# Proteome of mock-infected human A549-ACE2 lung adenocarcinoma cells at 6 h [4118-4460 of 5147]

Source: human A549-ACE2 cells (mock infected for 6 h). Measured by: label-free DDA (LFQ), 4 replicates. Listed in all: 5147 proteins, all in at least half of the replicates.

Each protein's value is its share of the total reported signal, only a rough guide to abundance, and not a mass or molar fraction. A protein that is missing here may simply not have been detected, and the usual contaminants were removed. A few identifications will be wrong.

rank,gene_name,name,share (ppm),detected_in
4118,APLP2,Amyloid beta precursor like protein 2,4.9,4/4
4119,FRA10AC1,Protein FRA10AC1,4.9,4/4
4120,CLP1,Polyribonucleotide 5'-hydroxyl-kinase Clp1,4.9,4/4
4121,SETD1A,Histone-lysine N-methyltransferase SETD1A,4.9,4/4
4122,SLC4A2,Anion exchange protein 2,4.9,3/4
4123,PARP2,Poly [ADP-ribose] polymerase 2,4.9,4/4
4124,LACTB,"Serine beta-lactamase-like protein LACTB, mitochondrial",4.9,4/4
4125,RFX1,MHC class II regulatory factor RFX1,4.9,4/4
4126,ETNK1,Ethanolamine kinase 1,4.9,3/4
4127,FTSJ1,tRNA (cytidine(32)/guanosine(34)-2'-O)-methyltransferase,4.9,4/4
4128,TAOK1,Serine/threonine-protein kinase TAO1,4.9,4/4
4129,TRIP10,Cdc42-interacting protein 4,4.9,4/4
4130,FUNDC2,FUN14 domain-containing protein 2,4.9,4/4
4131,WASF1,Actin-binding protein WASF1,4.9,3/4
4132,BRAP,BRCA1-associated protein,4.9,4/4
4133,CAPG,Macrophage-capping protein,4.9,4/4
4134,IAH1,Isoamyl acetate-hydrolyzing esterase 1 homolog,4.9,4/4
4135,TBC1D10A,TBC1 domain family member 10A,4.9,3/4
4136,TGOLN2,Trans-Golgi network integral membrane protein 2,4.9,4/4
4137,CETN3,Centrin-3,4.9,3/4
4138,IFRD2,Interferon-related developmental regulator 2,4.9,4/4
4139,TMEM30A,Cell cycle control protein 50A,4.9,4/4
4140,SELENOI,Ethanolaminephosphotransferase 1,4.8,4/4
4141,C8orf82,UPF0598 protein C8orf82,4.8,4/4
4142,ZNF629,Zinc finger protein 629,4.8,4/4
4143,ALDH4A1,"Delta-1-pyrroline-5-carboxylate dehydrogenase, mitochondrial",4.8,4/4
4144,DHODH,"Dihydroorotate dehydrogenase (quinone), mitochondrial",4.8,4/4
4145,TSC2,Tuberin,4.8,3/4
4146,WDR54,WD repeat-containing protein 54,4.8,4/4
4147,MRTFA,Myocardin-related transcription factor A,4.8,3/4
4148,TOPBP1,DNA topoisomerase 2-binding protein 1,4.8,3/4
4149,CHCHD1,Small ribosomal subunit protein mS37,4.8,3/4
4150,DIS3L2,DIS3-like exonuclease 2,4.8,3/4
4151,CNOT8,CCR4-NOT transcription complex subunit 8,4.8,4/4
4152,CREG1,Protein CREG1,4.8,3/4
4153,APTX,Aprataxin,4.8,4/4
4154,PIP4P1,"Type 1 phosphatidylinositol 4,5-bisphosphate 4-phosphatase",4.8,3/4
4155,SYNGR1,Synaptogyrin-1,4.8,4/4
4156,THADA,tRNA (32-2'-O)-methyltransferase regulator THADA,4.8,4/4
4157,PLBD2,Putative phospholipase B-like 2,4.7,4/4
4158,MMP24OS,Protein MMP24OS,4.7,4/4
4159,NR3C1,Glucocorticoid receptor,4.7,3/4
4160,LSM7,U6 snRNA-associated Sm-like protein LSm7,4.7,2/4
4161,PBX1,Pre-B-cell leukemia transcription factor 1,4.7,3/4
4162,COPRS,Coordinator of PRMT5 and differentiation stimulator,4.7,4/4
4163,KIF15,Kinesin-like protein KIF15,4.7,4/4
4164,CDC26,Anaphase-promoting complex subunit CDC26,4.7,3/4
4165,NAA40,N-alpha-acetyltransferase 40,4.7,3/4
4166,GLMP,Glycosylated lysosomal membrane protein,4.7,4/4
4167,CYFIP2,Cytoplasmic FMR1-interacting protein 2,4.7,4/4
4168,PRR3,Proline-rich protein 3,4.7,3/4
4169,CDC7,Cell division cycle 7-related protein kinase,4.7,4/4
4170,STX17,Syntaxin-17,4.7,3/4
4171,CEPT1,Choline/ethanolaminephosphotransferase 1,4.7,4/4
4172,TOR1A,Torsin-1A,4.7,3/4
4173,RHOC,Rho-related GTP-binding protein RhoC,4.7,2/4
4174,CRIP2,Cysteine-rich protein 2,4.7,4/4
4175,ISOC2,Isochorismatase domain-containing protein 2,4.7,2/4
4176,UBP1,Upstream-binding protein 1,4.7,4/4
4177,SSBP3,Single-stranded DNA-binding protein 3,4.7,4/4
4178,LMF2,Lipase maturation factor 2,4.7,4/4
4179,GSKIP,GSK3B-interacting protein,4.7,3/4
4180,TRMT11,tRNA (guanine(10)-N(2))-methyltransferase TRMT11,4.7,4/4
4181,CDKN2AIP,CDKN2A-interacting protein,4.7,3/4
4182,WASHC4,WASH complex subunit 4,4.6,3/4
4183,YIF1B,Protein YIF1B,4.6,4/4
4184,TARBP1,tRNA (guanosine(18)-2'-O)-methyltransferase TARBP1,4.6,3/4
4185,STX8,Syntaxin-8,4.6,4/4
4186,SPTY2D1,Protein SPT2 homolog,4.6,4/4
4187,NR2F2,COUP transcription factor 2,4.6,3/4
4188,HSF1,Heat shock factor protein 1,4.6,4/4
4189,GNAI1,Guanine nucleotide-binding protein G(i) subunit alpha-1,4.6,3/4
4190,JMJD4,2-oxoglutarate and iron-dependent oxygenase JMJD4,4.6,4/4
4191,TMX4,Thioredoxin-related transmembrane protein 4,4.6,3/4
4192,UBE2E3,Ubiquitin-conjugating enzyme E2 E3,4.6,4/4
4193,IER3IP1,Immediate early response 3-interacting protein 1,4.6,3/4
4194,GUSB,Beta-glucuronidase,4.6,4/4
4195,RAP2B,Ras-related protein Rap-2b,4.6,4/4
4196,DTL,Denticleless protein homolog,4.6,4/4
4197,XPO6,Exportin-6,4.6,4/4
4198,DNAJC21,DnaJ homolog subfamily C member 21,4.6,3/4
4199,CCNDBP1,Cyclin-D1-binding protein 1,4.6,4/4
4200,CBLL1,E3 ubiquitin-protein ligase Hakai,4.6,3/4
4201,TRAPPC1,Trafficking protein particle complex subunit 1,4.6,3/4
4202,LRRC57,Leucine-rich repeat-containing protein 57,4.6,4/4
4203,PURB,Transcriptional regulator protein Pur-beta,4.5,4/4
4204,HSCB,Iron-sulfur cluster co-chaperone protein HscB,4.5,4/4
4205,KLF16,Krueppel-like factor 16,4.5,3/4
4206,DESI1,Desumoylating isopeptidase 1,4.5,3/4
4207,DENND4C,DENN domain-containing protein 4C,4.5,4/4
4208,POLG,DNA polymerase subunit gamma-1,4.5,2/4
4209,ITGA6,Integrin alpha-6,4.5,4/4
4210,TSEN15,tRNA-splicing endonuclease subunit Sen15,4.5,3/4
4211,SDHD,"Succinate dehydrogenase [ubiquinone] cytochrome b small subunit, mitochondrial",4.5,4/4
4212,INTS12,Integrator complex subunit 12,4.5,4/4
4213,BMI1,Polycomb complex protein BMI-1,4.5,3/4
4214,CCDC9,Coiled-coil domain-containing protein 9,4.5,3/4
4215,TGS1,Trimethylguanosine synthase,4.5,3/4
4216,RABEPK,Rab9 effector protein with kelch motifs,4.5,3/4
4217,AIF1L,Allograft inflammatory factor 1-like,4.5,3/4
4218,PGGT1B,Geranylgeranyl transferase type-1 subunit beta,4.5,3/4
4219,EBF2,Transcription factor COE2,4.5,4/4
4220,SELENOF,Selenoprotein F,4.4,4/4
4221,KIF1B,Kinesin-like protein KIF1B,4.4,3/4
4222,MLLT1,Protein ENL,4.4,4/4
4223,MDP1,Magnesium-dependent phosphatase 1,4.4,3/4
4224,CLN5,Bis(monoacylglycero)phosphate synthase CLN5,4.4,4/4
4225,KDELR1,ER lumen protein-retaining receptor 1,4.4,3/4
4226,TAF4,Transcription initiation factor TFIID subunit 4,4.4,4/4
4227,KNSTRN,Small kinetochore-associated protein,4.4,4/4
4228,MED16,Mediator of RNA polymerase II transcription subunit 16,4.4,4/4
4229,SAP130,Histone deacetylase complex subunit SAP130,4.4,4/4
4230,MTERF4,"Transcription termination factor 4, mitochondrial",4.4,3/4
4231,ARAP1,"Arf-GAP with Rho-GAP domain, ANK repeat and PH domain-containing protein 1",4.4,4/4
4232,TMEM38B,Trimeric intracellular cation channel type B,4.4,3/4
4233,XYLB,Xylulose kinase,4.4,4/4
4234,CHML,Rab proteins geranylgeranyltransferase component A 2,4.4,4/4
4235,FAM133B,Protein FAM133B,4.4,4/4
4236,GRPEL2,"GrpE protein homolog 2, mitochondrial",4.4,4/4
4237,NEK3,Serine/threonine-protein kinase Nek3,4.4,3/4
4238,TFDP1,Transcription factor Dp-1,4.4,4/4
4239,RTN4RL2,Reticulon-4 receptor-like 2,4.4,4/4
4240,FAM32A,Protein FAM32A,4.4,3/4
4241,FAM241B,Protein FAM241B,4.4,4/4
4242,CRIPT,Cysteine-rich PDZ-binding protein,4.4,3/4
4243,LIN9,Protein lin-9 homolog,4.4,4/4
4244,TCEAL1,Transcription elongation factor A protein-like 1,4.3,4/4
4245,ZNF768,Zinc finger protein 768,4.3,3/4
4246,HECTD4,Probable E3 ubiquitin-protein ligase HECTD4,4.3,4/4
4247,PDF,"Peptide deformylase, mitochondrial",4.3,3/4
4248,LYRM2,LYR motif-containing protein 2,4.3,4/4
4249,YTHDF1,YTH domain-containing family protein 1,4.3,3/4
4250,ERCC4,DNA repair endonuclease XPF,4.3,4/4
4251,NFATC2IP,NFATC2-interacting protein,4.3,4/4
4252,STARD7,"StAR-related lipid transfer protein 7, mitochondrial",4.3,4/4
4253,OCLN,Occludin,4.3,3/4
4254,ATP6V0A2,V-type proton ATPase 116 kDa subunit a 2,4.3,4/4
4255,MARK3,MAP/microtubule affinity-regulating kinase 3,4.3,3/4
4256,DYRK1A/DYRK1B,Dual specificity tyrosine-phosphorylation-regulated kinase 1A,4.3,3/4
4257,FAM177A1,Protein FAM177A1,4.3,3/4
4258,DCAF8,DDB1- and CUL4-associated factor 8,4.3,4/4
4259,BIRC5,Baculoviral IAP repeat-containing protein 5,4.3,3/4
4260,ZMIZ1,Zinc finger MIZ domain-containing protein 1,4.3,4/4
4261,KHDRBS3,"KH domain-containing, RNA-binding, signal transduction-associated protein 3",4.2,3/4
4262,PRNP,Major prion protein,4.2,3/4
4263,TXNDC15,Thioredoxin domain-containing protein 15,4.2,4/4
4264,SLIT2,Slit homolog 2 protein,4.2,4/4
4265,DERL2,Derlin-2,4.2,4/4
4266,HAUS5,HAUS augmin-like complex subunit 5,4.2,4/4
4267,EZH2,Histone-lysine N-methyltransferase EZH2,4.2,3/4
4268,LRRC20,Leucine-rich repeat-containing protein 20,4.2,4/4
4269,NXT1/NXT2,NTF2-related export protein 1,4.2,4/4
4270,MYL6B,Myosin light chain 6B,4.2,3/4
4271,COQ7,"NADPH-dependent 3-demethoxyubiquinone 3-hydroxylase, mitochondrial",4.2,3/4
4272,LSR,Lipolysis-stimulated lipoprotein receptor,4.2,4/4
4273,DNAAF2,Protein kintoun,4.2,4/4
4274,DYNLL2,"Dynein light chain 2, cytoplasmic",4.2,4/4
4275,ERGIC2,Endoplasmic reticulum-Golgi intermediate compartment protein 2,4.2,3/4
4276,FMC1/LUC7L2,Protein FMC1 homolog,4.2,3/4
4277,RPAP1,RNA polymerase II-associated protein 1,4.2,4/4
4278,SLC26A2,Sulfate transporter,4.2,4/4
4279,ZNF512B,Zinc finger protein 512B,4.2,3/4
4280,RPAIN,RPA-interacting protein,4.2,3/4
4281,SLC4A7,Sodium bicarbonate cotransporter 3,4.2,3/4
4282,RBM45,RNA-binding protein 45,4.1,3/4
4283,USF1,Upstream stimulatory factor 1,4.1,4/4
4284,PHF23,PHD finger protein 23,4.1,4/4
4285,MICU1,"Calcium uptake protein 1, mitochondrial",4.1,3/4
4286,XRN1,5'-3' exoribonuclease 1,4.1,3/4
4287,C19orf25,UPF0449 protein C19orf25,4.1,4/4
4288,MAPK9,Mitogen-activated protein kinase 9,4.1,3/4
4289,MTIF3,"Translation initiation factor IF-3, mitochondrial",4.1,4/4
4290,PSMD5,26S proteasome non-ATPase regulatory subunit 5,4.1,4/4
4291,WDFY1,WD repeat and FYVE domain-containing protein 1,4.1,3/4
4292,CCDC93,Coiled-coil domain-containing protein 93,4.1,4/4
4293,CDYL,Chromodomain Y-like protein,4.1,3/4
4294,AAK1,AP2-associated protein kinase 1,4.1,4/4
4295,SPATS2,Spermatogenesis-associated serine-rich protein 2,4.1,3/4
4296,CUEDC2,CUE domain-containing protein 2,4.1,3/4
4297,DIAPH3,Protein diaphanous homolog 3,4.1,3/4
4298,ARHGEF18,Rho guanine nucleotide exchange factor 18,4.1,3/4
4299,SNIP1,Smad nuclear-interacting protein 1,4.1,4/4
4300,NFYB,Nuclear transcription factor Y subunit beta,4.1,4/4
4301,CCNB2,G2/mitotic-specific cyclin-B2,4.1,4/4
4302,HAUS2,HAUS augmin-like complex subunit 2,4,4/4
4303,PML,Protein PML,4,4/4
4304,GNAQ,Guanine nucleotide-binding protein G(q) subunit alpha,4,4/4
4305,NSUN4,5-cytosine rRNA methyltransferase NSUN4,4,3/4
4306,ANAPC10,Anaphase-promoting complex subunit 10,4,4/4
4307,RNGTT,mRNA-capping enzyme,4,3/4
4308,HLA-B,"HLA class I histocompatibility antigen, B alpha chain",4,4/4
4309,FAM169A,Soluble lamin-associated protein of 75 kDa,4,3/4
4310,TRAF6,TNF receptor-associated factor 6,4,4/4
4311,RGPD3,RanBP2-like and GRIP domain-containing protein 3,4,2/4
4312,NRBF2,Nuclear receptor-binding factor 2,4,4/4
4313,SDR39U1,Epimerase family protein SDR39U1,4,4/4
4314,ZGPAT,Zinc finger CCCH-type with G patch domain-containing protein,4,3/4
4315,C1orf52,UPF0690 protein C1orf52,4,3/4
4316,BORCS5,BLOC-1-related complex subunit 5,4,4/4
4317,BCL7A,B-cell CLL/lymphoma 7 protein family member A,4,3/4
4318,TRNAU1AP,tRNA selenocysteine 1-associated protein 1,4,4/4
4319,ARID1B,AT-rich interactive domain-containing protein 1B,4,3/4
4320,AKAP13,A-kinase anchor protein 13,4,4/4
4321,TUBGCP3,Gamma-tubulin complex component 3,4,3/4
4322,WASHC3,WASH complex subunit 3,4,3/4
4323,ISCA1,"Iron-sulfur cluster assembly 1 homolog, mitochondrial",4,4/4
4324,ERCC1,DNA excision repair protein ERCC-1,4,4/4
4325,NCKIPSD,NCK-interacting protein with SH3 domain,4,4/4
4326,PTDSS1,Phosphatidylserine synthase 1,4,3/4
4327,ICMT,Protein-S-isoprenylcysteine O-methyltransferase,4,4/4
4328,EAF1,ELL-associated factor 1,4,4/4
4329,VHL,von Hippel-Lindau disease tumor suppressor,4,3/4
4330,COMMD6,COMM domain-containing protein 6,3.9,3/4
4331,TTC33,Tetratricopeptide repeat protein 33,3.9,3/4
4332,SMG7,Nonsense-mediated mRNA decay factor SMG7,3.9,4/4
4333,COMMD10,COMM domain-containing protein 10,3.9,4/4
4334,PACS1,Phosphofurin acidic cluster sorting protein 1,3.9,3/4
4335,NRP1,Neuropilin-1,3.9,3/4
4336,USP1,Ubiquitin carboxyl-terminal hydrolase 1,3.9,3/4
4337,BPGM,Bisphosphoglycerate mutase,3.9,3/4
4338,COG6,Conserved oligomeric Golgi complex subunit 6,3.9,3/4
4339,SEC11C,Signal peptidase complex catalytic subunit SEC11C,3.9,3/4
4340,ATRIP,ATR-interacting protein,3.9,2/4
4341,SFXN4,Sideroflexin-4,3.9,3/4
4342,PPCDC,Phosphopantothenoylcysteine decarboxylase,3.9,4/4
4343,FNTB,Protein farnesyltransferase subunit beta,3.9,4/4
4344,RANBP10,Ran-binding protein 10,3.8,3/4
4345,SLC35E1,Solute carrier family 35 member E1,3.8,3/4
4346,PJA2,E3 ubiquitin-protein ligase Praja-2,3.8,3/4
4347,JAM3,Junctional adhesion molecule C,3.8,4/4
4348,OXSM,"3-oxoacyl-[acyl-carrier-protein] synthase, mitochondrial",3.8,3/4
4349,DNAAF10,Dynein axonemal assembly factor 10,3.8,4/4
4350,PKP2,Plakophilin-2,3.8,4/4
4351,DCP1B,mRNA-decapping enzyme 1B,3.8,4/4
4352,MLLT11,Protein AF1q,3.8,3/4
4353,NCOR2,Nuclear receptor corepressor 2,3.8,3/4
4354,RAB3D,Ras-related protein Rab-3D,3.8,3/4
4355,EML1,Echinoderm microtubule-associated protein-like 1,3.8,4/4
4356,C1orf174,UPF0688 protein C1orf174,3.8,4/4
4357,UBAC1,Ubiquitin-associated domain-containing protein 1,3.8,3/4
4358,LNPEP,Leucyl-cystinyl aminopeptidase,3.8,3/4
4359,TBC1D5,TBC1 domain family member 5,3.8,3/4
4360,GPRC5A,Retinoic acid-induced protein 3,3.8,4/4
4361,MED10,Mediator of RNA polymerase II transcription subunit 10,3.8,3/4
4362,MTERF3,"Transcription termination factor 3, mitochondrial",3.8,4/4
4363,MT-ATP8,ATP synthase F(0) complex subunit 8,3.8,3/4
4364,ARMH3,Armadillo-like helical domain-containing protein 3,3.8,4/4
4365,THTPA,Thiamine-triphosphatase,3.8,3/4
4366,MOCS3,Adenylyltransferase and sulfurtransferase MOCS3,3.7,4/4
4367,PLXNB2,Plexin-B2,3.7,2/4
4368,NFKB2,Nuclear factor NF-kappa-B p100 subunit,3.7,3/4
4369,RRAS,Ras-related protein R-Ras,3.7,3/4
4370,MIA2,Melanoma inhibitory activity protein 2,3.7,3/4
4371,ELOVL1,Very long chain fatty acid elongase 1,3.7,4/4
4372,KMT2A,Histone-lysine N-methyltransferase 2A,3.7,2/4
4373,FPGT,Fucose-1-phosphate guanylyltransferase,3.7,4/4
4374,ACP2,Lysosomal acid phosphatase,3.7,4/4
4375,MOSPD2,Motile sperm domain-containing protein 2,3.7,3/4
4376,GIT2,ARF GTPase-activating protein GIT2,3.7,3/4
4377,IVNS1ABP,Influenza virus NS1A-binding protein,3.7,3/4
4378,VPS36,Vacuolar protein-sorting-associated protein 36,3.7,4/4
4379,GPR107,Protein GPR107,3.7,4/4
4380,WBP4,WW domain-binding protein 4,3.7,4/4
4381,SLC19A1,Reduced folate transporter,3.7,4/4
4382,ZC3H7B,Zinc finger CCCH domain-containing protein 7B,3.7,4/4
4383,CPT1A,"Carnitine O-palmitoyltransferase 1, liver isoform",3.7,3/4
4384,KIF14,Kinesin-like protein KIF14,3.7,3/4
4385,SLC1A3,Excitatory amino acid transporter 1,3.6,3/4
4386,MAPKAPK3,MAP kinase-activated protein kinase 3,3.6,4/4
4387,KIAA2013,Uncharacterized protein KIAA2013,3.6,4/4
4388,ACSL1,Long-chain-fatty-acid--CoA ligase 1,3.6,4/4
4389,WDR45B,WD repeat domain phosphoinositide-interacting protein 3,3.6,3/4
4390,MFN1,Mitofusin-1,3.6,4/4
4391,ABHD6,Monoacylglycerol lipase ABHD6,3.6,2/4
4392,RNASET2,Ribonuclease T2,3.6,4/4
4393,MARS2,"Methionine--tRNA ligase, mitochondrial",3.6,4/4
4394,SIRT5,"NAD-dependent protein deacylase sirtuin-5, mitochondrial",3.6,3/4
4395,SH3BP1,SH3 domain-binding protein 1,3.6,3/4
4396,KEAP1,Kelch-like ECH-associated protein 1,3.6,4/4
4397,SORT1,Sortilin,3.6,3/4
4398,KATNA1,Katanin p60 ATPase-containing subunit A1,3.6,4/4
4399,WIPI2,WD repeat domain phosphoinositide-interacting protein 2,3.6,3/4
4400,B3GAT3,Galactosylgalactosylxylosylprotein 3-beta-glucuronosyltransferase 3,3.6,3/4
4401,COMMD7,COMM domain-containing protein 7,3.6,4/4
4402,SLC37A4,Glucose-6-phosphate exchanger SLC37A4,3.6,4/4
4403,COX7A2L,"Cytochrome c oxidase subunit 7A2-like, mitochondrial",3.6,3/4
4404,ERLEC1,Endoplasmic reticulum lectin 1,3.6,3/4
4405,MTF2,Metal-response element-binding transcription factor 2,3.6,3/4
4406,MINDY4,Probable ubiquitin carboxyl-terminal hydrolase MINDY-4,3.6,3/4
4407,ATPAF2,ATP synthase mitochondrial F1 complex assembly factor 2,3.6,4/4
4408,MED22,Mediator of RNA polymerase II transcription subunit 22,3.6,4/4
4409,TACC1,Transforming acidic coiled-coil-containing protein 1,3.6,4/4
4410,SAMD1,Sterile alpha motif domain-containing protein 1,3.6,3/4
4411,RBM7,RNA-binding protein 7,3.6,3/4
4412,SETDB1,Histone-lysine N-methyltransferase SETDB1,3.5,3/4
4413,C1orf198,Uncharacterized protein C1orf198,3.5,4/4
4414,NDRG2,Protein NDRG2,3.5,3/4
4415,MED21,Mediator of RNA polymerase II transcription subunit 21,3.5,4/4
4416,CNPY4,Protein canopy homolog 4,3.5,3/4
4417,MRGBP,MRG/MORF4L-binding protein,3.5,3/4
4418,FBRS,Probable fibrosin-1,3.5,3/4
4419,TRIOBP,TRIO and F-actin-binding protein,3.5,3/4
4420,FUCA1,Tissue alpha-L-fucosidase,3.5,4/4
4421,ATF7IP,Activating transcription factor 7-interacting protein 1,3.5,4/4
4422,DCTD,Deoxycytidylate deaminase,3.5,4/4
4423,AACS,Acetoacetyl-CoA synthetase,3.5,4/4
4424,KCT2,Keratinocyte-associated transmembrane protein 2,3.5,4/4
4425,TRADD,Tumor necrosis factor receptor type 1-associated DEATH domain protein,3.5,4/4
4426,VPS50,Syndetin,3.5,3/4
4427,MED19,Mediator of RNA polymerase II transcription subunit 19,3.5,4/4
4428,PIMREG,Protein PIMREG,3.5,2/4
4429,IKBKB,Inhibitor of nuclear factor kappa-B kinase subunit beta,3.5,3/4
4430,RPUSD3,Mitochondrial mRNA pseudouridine synthase RPUSD3,3.5,4/4
4431,CANT1,Soluble calcium-activated nucleotidase 1,3.5,3/4
4432,SMAP2,Stromal membrane-associated protein 2,3.5,4/4
4433,GTF3C6,General transcription factor 3C polypeptide 6,3.5,3/4
4434,SMIM12,Small integral membrane protein 12,3.5,3/4
4435,RDH10,Retinol dehydrogenase 10,3.5,3/4
4436,SIX1,Homeobox protein SIX1,3.5,3/4
4437,POLR2F,"DNA-directed RNA polymerases I, II, and III subunit RPABC2",3.5,4/4
4438,NRF1,Nuclear respiratory factor 1,3.5,3/4
4439,BCAR1,Breast cancer anti-estrogen resistance protein 1,3.4,3/4
4440,SNX8,Sorting nexin-8,3.4,4/4
4441,ZNF280C,Zinc finger protein 280C,3.4,4/4
4442,CLASRP,CLK4-associating serine/arginine rich protein,3.4,4/4
4443,PDK3,"[Pyruvate dehydrogenase (acetyl-transferring)] kinase isozyme 3, mitochondrial",3.4,4/4
4444,ARL8A,ADP-ribosylation factor-like protein 8A,3.4,3/4
4445,PIAS1,E3 SUMO-protein ligase PIAS1,3.4,3/4
4446,HSPA12A,Heat shock 70 kDa protein 12A,3.4,4/4
4447,TFAP4,Transcription factor AP-4,3.4,3/4
4448,CDK5RAP1,Mitochondrial tRNA methylthiotransferase CDK5RAP1,3.4,4/4
4449,F8A1,40-kDa huntingtin-associated protein,3.4,3/4
4450,UCKL1,Uridine-cytidine kinase-like 1,3.4,4/4
4451,CLK2,Dual specificity protein kinase CLK2,3.4,4/4
4452,MT-ND1,NADH-ubiquinone oxidoreductase chain 1,3.4,3/4
4453,ZNF830,Zinc finger protein 830,3.4,4/4
4454,FKBP9,Peptidyl-prolyl cis-trans isomerase FKBP9,3.4,4/4
4455,TAF7,Transcription initiation factor TFIID subunit 7,3.4,3/4
4456,GTF2H3,General transcription factor IIH subunit 3,3.4,3/4
4457,ABCC4,ATP-binding cassette sub-family C member 4,3.4,4/4
4458,RALB,Ras-related protein Ral-B,3.4,3/4
4459,CNNM3,Metal transporter CNNM3,3.4,4/4
4460,COA1,Cytochrome c oxidase assembly factor 1 homolog,3.4,3/4